# PITPNM1 – Phosphatidylinositol transfer protein membrane associated 1 in Macaca fascicularis [A0A2K5WS36]

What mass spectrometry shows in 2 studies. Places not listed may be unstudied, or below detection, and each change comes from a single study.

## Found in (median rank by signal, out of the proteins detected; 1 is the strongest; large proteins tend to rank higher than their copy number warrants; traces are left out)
spinal cord — no. 2100 of 5200 (1 study)
cerebral cortex — no. 2500 of 5300 (1 study)

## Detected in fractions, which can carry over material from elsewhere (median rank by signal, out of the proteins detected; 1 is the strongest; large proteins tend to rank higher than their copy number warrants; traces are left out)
cerebral cortex, synaptosomes — no. 2100 of 7900 (1 study)